Cation-transporting ATPase, P-type, putative zinc-transporting ATPase (BT_2512), Bacteroides thetaiotaomicron

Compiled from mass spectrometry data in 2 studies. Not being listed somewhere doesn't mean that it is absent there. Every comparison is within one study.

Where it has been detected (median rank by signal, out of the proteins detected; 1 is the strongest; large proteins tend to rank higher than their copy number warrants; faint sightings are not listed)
cultured cells; no. 1500 of 2200 (1 study)

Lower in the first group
co-culture with Agathobacter rectalis vs mono-culture, in Bacteroides thetaiotaomicron grown anaerobically in mGAM medium: 1.6× (n=4)
BT1221 (G6PDH) deletion vs wild type, in whole cells of Bacteroides thetaiotaomicron VPI-5482: 2.7× (n=6)
rokA (glucokinase) deletion vs wild type, in whole cells of Bacteroides thetaiotaomicron VPI-5482: quantified only in wild type (n=5)